**CYP21-2 Peptidyl-prolyl cis-trans isomerase CYP21-2, Arabidopsis thaliana [Q8L8W5]**

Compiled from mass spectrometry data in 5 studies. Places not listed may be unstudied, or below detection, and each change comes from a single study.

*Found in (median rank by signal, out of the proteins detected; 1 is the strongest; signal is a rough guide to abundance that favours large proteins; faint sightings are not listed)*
  whole plant; #3200 of 10000 (1 study)
  root; #2700 of 5500 (2 studies, 780 to 4600)

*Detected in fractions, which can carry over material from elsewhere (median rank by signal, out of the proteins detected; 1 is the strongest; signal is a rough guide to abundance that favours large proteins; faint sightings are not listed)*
  root, plasma membrane; #1200 of 4800 (1 study)

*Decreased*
  24 h white light vs 0 h (etiolated), in whole seedlings of Arabidopsis thaliana Col-0 grown 3 days in the dark: 1.7x (n=3)